## Sus scrofa MAL2 MAL2 proteolipid protein

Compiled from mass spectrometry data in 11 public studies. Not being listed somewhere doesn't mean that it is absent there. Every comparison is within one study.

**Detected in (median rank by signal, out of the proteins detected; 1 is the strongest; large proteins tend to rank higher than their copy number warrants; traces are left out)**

- proximal colon  #380 of 3500 (1 study)
- stomach pylorus  #380 of 3000 (1 study)
- caudate nucleus  #550 of 5100 (1 study)
- distal colon  #490 of 3200 (1 study)
- cerebral cortex  #710 of 4600 (1 study)
- cecum  #680 of 3500 (1 study)
- pituitary gland  #970 of 6400 (1 study)
- lung  #980 of 4200 (2 studies, 320 to 1600)
- ileum  #980 of 3300 (1 study)
- jejunum  #1100 of 3500 (1 study)
- breast  #1000 of 2200 (1 study)
- oocytes  #1200 of 1700 (1 study)

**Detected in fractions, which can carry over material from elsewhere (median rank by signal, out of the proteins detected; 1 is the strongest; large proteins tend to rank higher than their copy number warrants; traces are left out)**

- gastric parietal cells, tubulovesicles  #10 of 2400 (1 study)
- gastric parietal cells, stimulation-associated vesicles  #86 of 2400 (1 study)
- seminal plasma, extracellular vesicles  #140 of 1500 (2 studies, 38 to 240)

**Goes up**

- 240 days vs 60 days of age — backfat of Ningxiang barrow pigs — 1.8-fold (n=3)
- 360 days vs 60 days of age — backfat of Ningxiang barrow pigs — 1.6-fold (n=3)

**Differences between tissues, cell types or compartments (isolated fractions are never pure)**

- jejunum vs proximal colon — gastrointestinal mucus of adult pig — 1.4-fold lower (n=3)